== Rattus norvegicus Dipk1b, Divergent protein kinase domain 1B ==

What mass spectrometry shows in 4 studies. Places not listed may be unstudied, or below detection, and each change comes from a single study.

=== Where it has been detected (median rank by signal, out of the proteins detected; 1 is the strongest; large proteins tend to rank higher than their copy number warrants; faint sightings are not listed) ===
• neurointermediate lobe of pituitary  rank 3000 of 7400 (2 studies, 2500 to 3500)
• lateral septum  rank 2300 of 3800 (1 study)

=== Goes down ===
• 3 days of differentiation vs undifferentiated myoblasts [membrane-enriched fraction of rat L6 myoblast cell line differentiated into myotubes]: 1.5x (n=3)
• 7-day myotubes vs undifferentiated myoblasts [membrane-enriched fraction of rat L6 myoblast cell line differentiated into myotubes]: 1.8x (n=3)